# GBP5 (Guanylate-binding protein 5) in Homo sapiens [Q96PP8]

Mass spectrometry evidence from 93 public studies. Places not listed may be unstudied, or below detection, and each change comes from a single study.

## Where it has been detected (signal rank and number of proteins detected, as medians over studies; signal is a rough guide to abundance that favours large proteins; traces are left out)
- macrophages: rank 170 of 3600 (2 studies, 160 to 180)
- monocyte-derived macrophages: rank 270 of 3700 (4 studies, 100 to 440)
- CD8+ CAR-T cells: rank 460 of 6400 (1 study)
- pleura: rank 490 of 5500 (1 study)
- CD4+ CAR-T cells: rank 530 of 5100 (1 study)
- activated CD4+ T cells: rank 440 of 3400 (1 study)
- induced regulatory T cells: rank 470 of 3500 (1 study)
- tumor interstitial fluid: rank 540 of 2200 (1 study)
- circulating osteoprogenitor cells: rank 630 of 2900 (1 study)
- KBM-7 cells: rank 1100 of 7500 (1 study)
- kidney endothelial cells: rank 1200 of 8500 (1 study)
- CD4+ T cells: rank 1300 of 7700 (3 studies, 490 to 2000)
- regulatory T cells: rank 970 of 3100 (1 study)
- KG-1a cells: rank 1400 of 6000 (1 study)
- iPSC-derived neural stem cells (Homo sapiens with Dengue virus): rank 700 of 1500 (1 study)
- iPSC-derived neural stem cells: rank 720 of 1500 (1 study)
- brain endothelial cells: rank 1700 of 8500 (1 study)
- CD8+ T cell clones: rank 1100 of 2800 (1 study)
- CD4+CCR6+ T cells: rank 1400 of 5000 (1 study)
- iPSC-derived neural stem cells (Homo sapiens with Zika virus): rank 800 of 1500 (1 study)
- T cells: rank 1300 of 4000 (5 studies, 1200 to 1600)
- head and neck squamous cell carcinoma tumor: rank 2300 of 9200 (1 study)
- intervertebral disc (Homo sapiens with Mycobacterium tuberculosis): rank 960 of 1400 (1 study)
- CHME3 cells: rank 1600 of 3800 (1 study)
- CD3+ T cells: rank 1500 of 3100 (1 study)
- memory T cells: rank 2200 of 5500 (1 study)
- peripheral blood mononuclear cells: rank 2300 of 6100 (4 studies, 1800 to 3000)
- monocytes: rank 1600 of 2800 (1 study)
- U251 cells: rank 2300 of 5400 (1 study)
- conventional CD4+ T cells: rank 1700 of 3000 (1 study)
- monocytes (Homo sapiens with Zika virus): rank 1600 of 2800 (1 study)
- colon: rank 2300 of 4800 (1 study)
- CD8+ T cells: rank 1900 of 2900 (1 study)
- melanoma: rank 3000 of 7300 (1 study)
- THP-1 macrophages: rank 2200 of 3900 (2 studies, 1800 to 2600)
- oral squamous cell carcinoma: rank 2600 of 4600 (1 study)
- IGROV1 cells: rank 2900 of 5200 (1 study)
- vertebra bone marrow: rank 2900 of 5400 (1 study)
- breast tumor: rank 3300 of 6700 (1 study)
- naive T cells: rank 3000 of 5400 (1 study)
- ME-1 cells: rank 3100 of 5800 (1 study)
- lung tumor: rank 3300 of 6600 (3 studies, 2400 to 4600)
- KURAMOCHI cells: rank 3000 of 5100 (1 study)
- SK-OV-3 cells: rank 2600 of 3900 (1 study)
- U937 cells: rank 3600 of 7300 (1 study)
- lung: rank 4200 of 9800 (2 studies)
- neutrophils: rank 2700 of 3900 (2 studies, 1900 to 3500)
- astrocytes (Homo sapiens with Human immunodeficiency virus 1 with Severe acute respiratory syndrome coronavirus 2): rank 3200 of 5600 (1 study)
- CaOV3 cells: rank 3100 of 5000 (1 study)
- A2780 cells: rank 3200 of 4900 (1 study)
- pelvis bone marrow: rank 3400 of 5500 (1 study)
- bronchoalveolar lavage fluid: rank 3200 of 4600 (1 study)
- T2 cells: rank 3200 of 4700 (1 study)
- NIH:OVCAR-3 cells: rank 3300 of 4900 (1 study)
- breast: rank 3700 of 5900 (1 study)
- astrocytes (Homo sapiens with Severe acute respiratory syndrome coronavirus 2): rank 3600 of 5600 (1 study)
- metastatic pancreatic ductal adenocarcinoma tumor: rank 4100 of 7000 (1 study)
- JHOC-5 cells: rank 3500 of 5100 (1 study)
- astrocytes: rank 3800 of 5600 (1 study)
- pancreatic tumor: rank 4700 of 8200 (2 studies, 3900 to 5500)
- liver: rank 4100 of 5900 (2 studies, 2700 to 5500)
- ovarian tumor: rank 4600 of 7300 (1 study)
- KG-1 cells: rank 4200 of 6000 (1 study)
- mobilized peripheral blood CD34+ cells: rank 5100 of 8300 (1 study)
- lymphoma cell lines: rank 5800 of 9100 (1 study)
- colorectal tumor: rank 6900 of 10000 (1 study)

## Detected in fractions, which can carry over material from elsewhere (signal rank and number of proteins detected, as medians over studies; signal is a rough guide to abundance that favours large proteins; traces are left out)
- primary NK cells, extracellular vesicles: rank 110 of 1700 (1 study)

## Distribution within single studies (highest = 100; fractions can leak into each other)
- KG-1a cells 100, ME-1 cells 25, KG-1 cells 11, SKM-1 cells 8, down to NB4 cells 2
- DND-41 cells 100, TALL-104 cells 91, BE-13 cells 77, SUP-B15 cells 47, down to MN-60 cells 5

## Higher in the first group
- purified blood neutrophil granulocytes from humans; chronic granulomatous disease vs healthy: 3.3× (n=5)
- human blood outgrowth endothelial cells grown in culture; interferon gamma vs untreated: quantified only in BOEC IFNγ (n=3)
- human Caco-2 cells; TNFa-mix vs untreated: quantified only in TNFa-mix (n=6)
- cultured human cardiac endothelial cells; interferon gamma vs untreated: quantified only in Cardiac IFNγ (n=3)
- human CD4+ T cells isolated from peripheral blood; anti-CD3/CD28 activation (12 h) vs unstimulated: quantified only in CD4 12 h (n=3)
- colorectal cancer patient-derived organoid cells expanded in culture; interferon gamma (600 ng/ml, 48 h) vs DMSO vehicle control: 44× (n=3)
- colorectal carcinoma tissue vs colorectal adenoma tissue; colorectal cancer vs adenoma: 2.2× (n=30)
- human gingival fibroblasts cultured in vitro; HSV-1 infection 36 h vs 0 h: 1.7× (n=3)
- patient-derived GNS166 glioma stem cells cultured as adherent neural stem cell cultures; 5 µM FRB44 vs untreated: 2.8× (n=4)
- patient-derived GNS166 glioma stem cells cultured as adherent neural stem cell cultures; 5 µM FRB56 vs untreated: 3.8× (n=4)
- ileal biopsies from patients with Crohn's disease; ulcer edge vs paired non-involved tissue: 2× (n=8)
- macrophages differentiated from human induced pluripotent stem cells; IFNγ plus LPS (48 h) vs untreated: quantified only in M1 IFNγ+LPS (n=3)
- macrophages differentiated from human induced pluripotent stem cells; IFNγ plus LPS vs IL-4 (48 h): quantified only in M1 IFNγ+LPS (n=3)
- human Jurkat T cells; activation for 18 h vs unstimulated: 5.3× (n=3)
- human K562 chronic myeloid leukemia cells and their imatinib-resistant derivative ImR; imatinib-resistant ImR vs parental K562, both drug-free: 3.4× (n=4)
- liver tissue of adults; autoimmune hepatitis vs metabolic dysfunction-associated steatotic liver disease: 2.4× (n=15)
- cultured human lung endothelial cells; interferon gamma vs untreated: quantified only in Lung IFNγ (n=3)
- early-stage non-small cell lung cancer tumours; large cell carcinoma vs adenocarcinoma: 1.6× (n=22)
- laser-microdissected cells from FFPE lymph node tissue of a patient with composite lymphoma; classical Hodgkin lymphoma cells vs germinal centre B cells: 3.6× (n=4, technical repeats)
- laser-microdissected cells from FFPE lymph node tissue of a patient with composite lymphoma; classical Hodgkin lymphoma cells vs small lymphocytic lymphoma cells: 3.5× (n=4, technical repeats)
- monocyte-derived myeloid cells from healthy human blood donors vs monocytes from healthy human blood donors; M1 macrophages vs monocytes: 9000× (n=3)
- surface proteins of human monocyte-derived macrophages differentiated in culture from CD14+ blood monocytes; interferon gamma (M1 polarisation) vs M-CSF-only control: 20× (n=2)
- in vitro polarized macrophages derived from blood monocytes of healthy donors; M1 polarization (LPS + IFN-gamma) vs M2 polarization (IL-4 + IL-13): 530× (n=3)
- monocyte-derived myeloid cells from healthy human blood donors; CAF-induced MDSC vs immature dendritic cells: 3.3× (n=3)
- human NCI-H1944 lung adenocarcinoma cells; IFN-γ (24 h) vs no IFN-γ, both with negative control siRNA: 4.8× (n=3)
- human NCI-H1944 lung adenocarcinoma cells; IFN-γ (48 h) vs no IFN-γ, both with negative control siRNA: 5.5× (n=3)
- human NCI-H1944 lung adenocarcinoma cells; IFN-γ (24 h) vs no IFN-γ, both with PTP4A1 siRNA: 4.6× (n=3)
- human NCI-H1944 lung adenocarcinoma cells; IFN-γ (48 h) vs no IFN-γ, both with PTP4A1 siRNA: 5.6× (n=3)
- human SU-DHL-6 diffuse large B cell lymphoma cells; EZH2 inhibitor vs DMSO: 3.7× (n=4)
- human SU-DHL-6 diffuse large B cell lymphoma cells; DOT1L inhibitor plus EZH2 inhibitor vs DMSO: 3.7× (n=4)
- PMA-differentiated human THP-1 macrophages; heat-inactivated MVA (12 h) vs mock-infected (12 h): 5.5× (n=2)
- PMA-differentiated human THP-1 macrophages; LPS + IFNγ (48 h) vs PBS control: 45× (n=4)
- PMA-differentiated human THP-1 macrophages; M1-like polarization (IFN-gamma + LPS) vs M0 macrophages: quantified only in M1 (n=3)

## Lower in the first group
- human JeKo-1 mantle cell lymphoma cells with CRISPR activation; RNF19B activation vs non-targeting control, both after CTL019 CAR-T cells: 2.7× (n=3)
- human macrophages cultured on type I collagen; M2a vs M1 polarization, both in 2D culture: 330× (n=2)
- human macrophages cultured on type I collagen; M2a vs M1 polarization, both in 3D collagen gel: 430× (n=2)
- human MEG-01 megakaryoblastic cells; wild-type FLI1 overexpression vs empty vector: 2.3× (n=4)
- primary human monocyte-derived macrophages differentiated in vitro from blood CD14+ monocytes; M2a (M-CSF, then IL-4 and IL-13) vs M1 (GM-CSF, then LPS and IFN-γ): quantified only in M1 (n=4)
- primary human monocyte-derived macrophages differentiated in vitro from blood CD14+ monocytes; M2c (M-CSF, then IL-10) vs M1 (GM-CSF, then LPS and IFN-γ): quantified only in M1 (n=4)
- human monocyte-derived macrophages; metformin vs no metformin, both with IFN-gamma: 1.6× (n=8)
- in vitro stimulated primary human T cells; chronic vs acute stimulation at day 6: 2.9× (n=3)
- in vitro stimulated primary human T cells; chronic vs acute stimulation at day 8: 5.6× (n=3)
- PMA-differentiated human THP-1 macrophages stimulated with LPS and IFNγ for 3 h; 2-bromopalmitate vs DMSO vehicle: 2.2× (n=3)
- PMA-differentiated human THP-1 macrophages; fucoidan (50 µg/ml) vs no fucoidan, both M1-like polarized: 3.1× (n=3)
- human U251 glioblastoma cells; 10 µM L41 (72 h) vs untreated: 1.6× (n=3)
- human U251 glioblastoma cells; 10 µM ALGERNON (72 h) vs untreated: 1.7× (n=3)
- human U937 promonocytic cells; DON vs untreated: 1.5× (n=3)
- human U937 promonocytic cells; DON plus prostratin vs untreated: 1.4× (n=3)

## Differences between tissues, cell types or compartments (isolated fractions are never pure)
- archival FFPE triple-negative breast cancer tissue, laser-microdissected cellular neighborhoods; immune-enriched vs tumor-enriched cellular neighborhood: quantified only in immune-enriched (n=4)
- FACS-sorted T cell populations from peripheral blood of healthy adult volunteers; MAIT cells vs non-MAIT CD3+ T cells: 3.8× higher (n=3)
- FACS-sorted T cell populations from peripheral blood of healthy adult volunteers; MAIT cells vs non-MAIT CD8+ T cells: 4.2× higher (n=3)
- Homo sapiens; regulatory T cells vs conventional CD4+ T cells: 3.3× higher (n=3)